Rattus norvegicus Cfhr4 (Complement factor H-related 4)

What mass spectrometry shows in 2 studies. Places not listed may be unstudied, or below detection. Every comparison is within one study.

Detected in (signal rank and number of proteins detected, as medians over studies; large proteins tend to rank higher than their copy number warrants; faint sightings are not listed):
  cerebral cortex | #2100 of 3900 (1 study)

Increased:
  3 h after oleic acid vs before treatment [lung tissue of rats]: 3.8x (n=3)
  6 h after oleic acid vs before treatment [lung tissue of rats]: 3.7x (n=3)
  24 h after oleic acid vs before treatment [lung tissue of rats]: 1.7x (n=3)